S1pr2, Sphingosine 1-phosphate receptor 2, Rattus norvegicus [P47752]

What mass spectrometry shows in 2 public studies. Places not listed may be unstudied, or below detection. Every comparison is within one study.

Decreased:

  angiotumoroid (tumor cells plus microvascular fragments) vs microvascular fragment spheroid [angiotumoroids of primary rat breast tumor cells co-cultured with adipose-derived microvascular fragments in low-attachment culture vs spheroids of rat adipose-derived microvascular fragments grown in low-attachment culture]: 1.9-fold (n=4)
  3 days of differentiation vs undifferentiated myoblasts [membrane-enriched fraction of rat L6 myoblast cell line differentiated into myotubes]: 1.5-fold (n=3)
  7-day myotubes vs undifferentiated myoblasts [membrane-enriched fraction of rat L6 myoblast cell line differentiated into myotubes]: 1.7-fold (n=3)